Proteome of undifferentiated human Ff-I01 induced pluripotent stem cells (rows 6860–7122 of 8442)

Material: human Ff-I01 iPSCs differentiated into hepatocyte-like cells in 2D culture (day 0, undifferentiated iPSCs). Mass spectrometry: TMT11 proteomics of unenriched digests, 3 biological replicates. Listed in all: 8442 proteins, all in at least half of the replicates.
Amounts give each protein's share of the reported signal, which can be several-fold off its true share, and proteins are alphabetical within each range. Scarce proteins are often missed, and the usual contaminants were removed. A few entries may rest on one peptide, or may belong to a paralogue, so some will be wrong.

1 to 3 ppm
  ABHD13 – Protein ABHD13
  ADAMTS19 – A disintegrin and metalloproteinase with thrombospondin motifs 19
  ADPRH – ADP-ribosylhydrolase ARH1
  AFF1 – AF4/FMR2 family member 1
  AGTRAP – Type-1 angiotensin II receptor-associated protein
  ALG13 – UDP-N-acetylglucosamine transferase subunit ALG13
  ALKBH2 – Alpha-ketoglutarate-dependent dioxygenase alkB homolog 2
  ANAPC13 – Anaphase-promoting complex subunit 13
  ANKRD26 – Ankyrin repeat domain-containing protein 26
  ANXA1 – Annexin
  AP3B2 – AP-3 complex subunit beta-2
  AP3M2 – AP-3 complex subunit mu-2
  AP4M1 – AP-4 complex subunit mu-1
  AP5S1 – AP-5 complex subunit sigma-1
  APBA3 – Amyloid-beta A4 precursor protein-binding family A member 3
  APEX2 – DNA-(apurinic or apyrimidinic site) endonuclease 2
  ARHGEF26 – Rho guanine nucleotide exchange factor 26
  ARHGEF4 – Rho guanine nucleotide exchange factor 4
  ARL4D – ADP-ribosylation factor-like protein 4D
  ARMC5 – Armadillo repeat-containing protein 5
  ASNSD1 – Asparagine synthetase domain-containing protein 1
  ATG2A – Autophagy-related protein 2 homolog A
  B4GALT3 – Beta-1,4-galactosyltransferase 3
  B4GALT5 – Beta-1,4-galactosyltransferase 5
  BBX – HMG box transcription factor BBX
  BRI3BP – BRI3-binding protein
  BST1 – ADP-ribosyl cyclase/cyclic ADP-ribose hydrolase 2
  C19orf12 – Protein C19orf12
  C6orf89 – Bombesin receptor-activated protein C6orf89
  CAMKMT – Calmodulin-lysine N-methyltransferase
  CAPN15 – Calpain-15
  CARHSP1 – Calcium-regulated heat-stable protein 1
  CARMIL2 – Capping protein, Arp2/3 and myosin-I linker protein 2
  CCDC40 – Coiled-coil domain-containing protein 40
  CCNB3 – G2/mitotic-specific cyclin-B3
  CCNDBP1 – Cyclin-D1-binding protein 1
  CD44 – CD44 antigen
  CDCP1 – CUB domain-containing protein 1
  CDH6 – Cadherin-6
  CDPF1 – Cysteine-rich DPF motif domain-containing protein 1
  CDR2L – Cerebellar degeneration-related protein 2-like
  CENPE – Centromere-associated protein E
  CENPL – Centromere protein L
  CENPO – Centromere protein O
  CEP57 – Centrosomal protein of 57 kDa
  CERS4 – Ceramide synthase 4
  CHST9 – Carbohydrate sulfotransferase 9
  CHSY1 – Chondroitin sulfate synthase 1
  CIC – Protein capicua homolog
  CNTROB – Centrobin
  COL26A1 – Collagen alpha-1(XXVI) chain
  COMTD1 – Catechol O-methyltransferase domain-containing protein 1
  CORO2B – Coronin-2B
  CPQ – Carboxypeptidase Q
  CRYBG1 – Beta/gamma crystallin domain-containing protein 1
  CTBS – Di-N-acetylchitobiase
  CTDSP1 – Carboxy-terminal domain RNA polymerase II polypeptide A small phosphatase 1
  CXXC4 – CXXC-type zinc finger protein 4
  DAGLA – Diacylglycerol lipase-alpha
  DCAF15 – DDB1- and CUL4-associated factor 15
  DENND5B – DENN domain-containing protein 5B
  DEPTOR – DEP domain-containing mTOR-interacting protein
  DIP2C – Disco-interacting protein 2 homolog C
  DNAJB9 – DnaJ homolog subfamily B member 9
  DPEP1 – Dipeptidase 1
  DTWD2 – tRNA-uridine aminocarboxypropyltransferase 2
  DTX2 – Probable E3 ubiquitin-protein ligase DTX2
  DTX3 – Probable E3 ubiquitin-protein ligase DTX3
  DUOX2 – Dual oxidase 2
  DUSP9 – Dual specificity protein phosphatase 9
  EBAG9 – Receptor-binding cancer antigen expressed on SiSo cells
  EEF1AKMT2 – EEF1A lysine methyltransferase 2
  ELFN1 – Protein ELFN1
  ELOVL4 – Very long chain fatty acid elongase 4
  EPB41L4B – Band 4.1-like protein 4B
  EXT1 – Exostosin-1
  FABP1 – Fatty acid-binding protein, liver
  FAM168A – Protein FAM168A
  FBP1 – Fructose-1,6-bisphosphatase 1
  FBXO21 – F-box only protein 21
  FBXO28 – F-box only protein 28
  FES – Tyrosine-protein kinase Fes/Fps
  FIRRM – FIGNL1-interacting regulator of recombination and mitosis
  FOXRED2 – FAD-dependent oxidoreductase domain-containing protein 2
  FPGT – Fucose-1-phosphate guanylyltransferase
  FRA10AC1 – Protein FRA10AC1
  FRS2 – Fibroblast growth factor receptor substrate 2
  FUOM – Fucose mutarotase
  GAB2 – GRB2-associated-binding protein 2
  GABRB3 – Gamma-aminobutyric acid receptor subunit beta-3
  GHDC – GH3 domain-containing protein
  GLYAT – Glycine N-acyltransferase
  GMIP – GEM-interacting protein
  GPR75-ASB3 – Ankyrin repeat and SOCS box protein 3
  GYLTL1B – Glycosyltransferase-like protein LARGE2
  H3C15 – Histone H3.2
  HPSE – Heparanase
  HSD17B2 – 17-beta-hydroxysteroid dehydrogenase type 2
  IGFN1 – Immunoglobulin-like and fibronectin type III domain-containing protein 1
  IGLON5 – IgLON family member 5
  IKZF4 – Zinc finger protein Eos
  ING4 – Inhibitor of growth protein 4
  IRAK1 – Interleukin-1 receptor-associated kinase 1
  KANSL3 – KAT8 regulatory NSL complex subunit 3
  KIAA1191 – Putative monooxygenase p33MONOX
  KLHDC3 – Kelch domain-containing protein 3
  KLHL26 – Kelch-like protein 26
  LHX1 – LIM/homeobox protein Lhx1
  LIFR – Leukemia inhibitory factor receptor
  LIPC – Hepatic triacylglycerol lipase
  LOXL4 – Lysyl oxidase homolog 4
  LZTR1 – Leucine-zipper-like transcriptional regulator 1
  LZTS1 – Leucine zipper putative tumor suppressor 1
  MADD – MAP kinase-activating death domain protein
  MAFG – Transcription factor MafG
  MANEA – Glycoprotein endo-alpha-1,2-mannosidase
  MBLAC2 – Acyl-coenzyme A thioesterase MBLAC2
  MBNL1 – Muscleblind-like protein 1
  MCPH1 – Microcephalin
  MCRIP2 – MAPK regulated corepressor interacting protein 2
  MED31 – Mediator of RNA polymerase II transcription subunit 31
  MFHAS1 – Malignant fibrous histiocytoma-amplified sequence 1
  MFSD8 – Major facilitator superfamily domain-containing protein 8
  MLLT10 – Protein AF-10
  MMS22L – Protein MMS22-like
  MRM1 – rRNA methyltransferase 1, mitochondrial
  MSANTD2 – Myb/SANT-like DNA-binding domain-containing protein 2
  NBR1 – Next to BRCA1 gene 1 protein
  NCAPD3 – Condensin-2 complex subunit D3
  NDOR1 – NADPH-dependent diflavin oxidoreductase 1
  NEIL2 – Endonuclease 8-like 2
  NFKBIL1 – NF-kappa-B inhibitor-like protein 1
  NFX1 – Transcriptional repressor NF-X1
  NLGN2 – Neuroligin-2
  NODAL – Nodal homolog
  NOMO1 – BOS complex subunit NOMO1
  NR0B1 – Nuclear receptor subfamily 0 group B member 1
  NR6A1 – Nuclear receptor subfamily 6 group A member 1
  NRCAM – Neuronal cell adhesion molecule
  NT5C3B – 7-methylguanosine phosphate-specific 5'-nucleotidase
  NTAQ1 – Protein N-terminal glutamine amidohydrolase
  NUDT8 – Mitochondrial coenzyme A diphosphatase NUDT8
  OSBPL6 – Oxysterol-binding protein-related protein 6
  OTUB2 – Ubiquitin thioesterase OTUB2
  OTULINL – Inactive ubiquitin thioesterase OTULINL
  PAPD4 – Poly(A) RNA polymerase GLD2
  PCGF1 – Polycomb group RING finger protein 1
  PCSK5 – Proprotein convertase subtilisin/kexin type 5
  PCSK9 – Proprotein convertase subtilisin/kexin type 9
  PDCD2 – Programmed cell death protein 2
  PDE9A – High affinity cGMP-specific 3',5'-cyclic phosphodiesterase 9A
  PEAK1 – Inactive tyrosine-protein kinase PEAK1
  PELI1 – E3 ubiquitin-protein ligase pellino homolog 1
  PEX10 – Peroxisome biogenesis factor 10
  PEX16 – Peroxisomal membrane protein PEX16
  PGAP1 – GPI inositol-deacylase
  PHACTR2 – Phosphatase and actin regulator
  PHF12 – PHD finger protein 12
  PIAS2 – E3 SUMO-protein ligase PIAS2
  PKMYT1 – Membrane-associated tyrosine- and threonine-specific cdc2-inhibitory kinase
  PLEKHA3 – Pleckstrin homology domain-containing family A member 3
  PLEKHG4B – Pleckstrin homology domain-containing family G member 4B
  PLP2 – Proteolipid protein 2
  PLPPR3 – Phospholipid phosphatase-related protein type 3
  PLXNA3 – Plexin-A3
  PRNP – Major prion protein
  PTER – N-acetyltaurine hydrolase
  PTMS – Parathymosin
  PTP4A1 – Protein tyrosine phosphatase type IVA 1
  PTPN5 – Tyrosine-protein phosphatase non-receptor type 5
  R3HCC1L – Coiled-coil domain-containing protein R3HCC1L
  RAB29 – Ras-related protein Rab-7L1
  RAB3IL1 – Guanine nucleotide exchange factor for Rab-3A
  RAB5IF – GEL complex subunit OPTI
  RAPGEF6 – Rap guanine nucleotide exchange factor 6
  RC3H1 – Roquin-1
  RCE1 – CAAX prenyl protease 2
  REEP2 – Receptor expression-enhancing protein
  RETREG2 – Reticulophagy regulator 2
  REXO1 – RNA exonuclease 1 homolog
  RFLNB – Refilin-B
  RGS10 – Regulator of G-protein signaling 10
  RMI2 – RecQ-mediated genome instability protein 2
  RNASEH1 – Ribonuclease H1
  RNF121 – E3 ubiquitin ligase RNF121
  RNF128 – E3 ubiquitin-protein ligase RNF128
  RNF13 – E3 ubiquitin-protein ligase RNF13
  RNF149 – E3 ubiquitin-protein ligase RNF149
  RPP14 – Ribonuclease P protein subunit p14
  SASS6 – Spindle assembly abnormal protein 6 homolog
  SAV1 – Protein salvador homolog 1
  SBF2 – Myotubularin-related protein 13
  SCARF2 – Scavenger receptor class F member 2
  SEMA4B – Semaphorin-4B
  SENP2 – Sentrin-specific protease 2
  SEPSECS – O-phosphoseryl-tRNA(Sec) selenium transferase
  SETD9 – SET domain-containing protein 9
  SGPP1 – Sphingosine-1-phosphate phosphatase 1
  SH3RF1 – E3 ubiquitin-protein ligase SH3RF1
  SIAE – Sialate O-acetylesterase
  SIGMAR1 – Sigma non-opioid intracellular receptor 1
  SLC22A18 – Solute carrier family 22 member 18
  SLC25A18 – Mitochondrial glutamate carrier 2
  SLC25A33 – Solute carrier family 25 member 33
  SLC39A8 – Metal cation symporter ZIP8
  SLC5A3 – Sodium/myo-inositol cotransporter
  SLCO2A1 – Solute carrier organic anion transporter family member 2A1
  SMAD3 – Mothers against decapentaplegic homolog 3
  SMARCA2 – SWI/SNF-related matrix-associated actin-dependent regulator of chromatin subfamily A member 2
  SMPDL3A – Cyclic GMP-AMP phosphodiesterase SMPDL3A
  SMUG1 – Single-strand selective monofunctional uracil DNA glycosylase
  SOD3 – Extracellular superoxide dismutase [Cu-Zn]
  SPPL3 – Signal peptide peptidase-like 3
  STEAP1 – STEAP1 protein
  SUPT20H – Transcription factor SPT20 homolog
  SUV39H2 – Histone-lysine N-methyltransferase SUV39H2
  SYS1 – Protein SYS1 homolog
  TARBP1 – tRNA (guanosine(18)-2'-O)-methyltransferase TARBP1
  TCEA3 – Transcription elongation factor A protein 3
  TGFB2 – Transforming growth factor beta-2 proprotein
  THEM6 – Protein THEM6
  TIGD2 – Tigger transposable element-derived protein 2
  TM7SF2 – Delta(14)-sterol reductase TM7SF2
  TMEM101 – Transmembrane protein 101
  TMEM120B – Transmembrane protein 120B
  TMEM189 – Transmembrane protein 189
  TMEM258 – Transmembrane protein 258
  TMEM38B – Trimeric intracellular cation channel type B
  TMEM68 – DGAT1/2-independent enzyme synthesizing storage lipids
  TMUB1 – Transmembrane and ubiquitin-like domain-containing protein 1
  TNC – Tenascin
  TPM4
  TRIM13 – E3 ubiquitin-protein ligase TRIM13
  TRIM5 – Tripartite motif-containing protein 5
  TRMT10A – tRNA methyltransferase 10 homolog A
  TRPA1 – Transient receptor potential cation channel subfamily A member 1
  TRPC4AP – Short transient receptor potential channel 4-associated protein
  TTC12 – Tetratricopeptide repeat protein 12
  TTC26 – Intraflagellar transport protein 56
  TTC3 – E3 ubiquitin-protein ligase TTC3
  UAP1L1 – UDP-N-acetylhexosamine pyrophosphorylase-like protein 1
  UBXN2A – UBX domain-containing protein 2A
  URGCP – Up-regulator of cell proliferation
  USP33 – Ubiquitin carboxyl-terminal hydrolase 33
  UVSSA – UV-stimulated scaffold protein A
  VAMP2 – Vesicle-associated membrane protein 2
  VGLL4 – Transcription cofactor vestigial-like protein 4
  VPS37C – Vacuolar protein sorting-associated protein 37C
  WIPF3 – WAS/WASL-interacting protein family member 3
  ZBTB14 – Zinc finger and BTB domain-containing protein 14
  ZBTB40 – Zinc finger and BTB domain-containing protein 40
  ZC3H8 – Zinc finger CCCH domain-containing protein 8
  ZC3HAV1L – Zinc finger CCCH-type antiviral protein 1-like
  ZDHHC3 – Palmitoyltransferase
  ZMIZ2 – Zinc finger MIZ domain-containing protein 2
  ZNF146 – Zinc finger protein OZF
  ZNF22 – Zinc finger protein 22
  ZNF268 – Zinc finger protein 10
  ZNF280D – Zinc finger protein 280D
  ZNF362 – Zinc finger protein 362
  ZNF518B – Zinc finger protein 518B
  ZNF654 – Zinc finger protein 654
  ZSWIM8 – Zinc finger SWIM domain-containing protein 8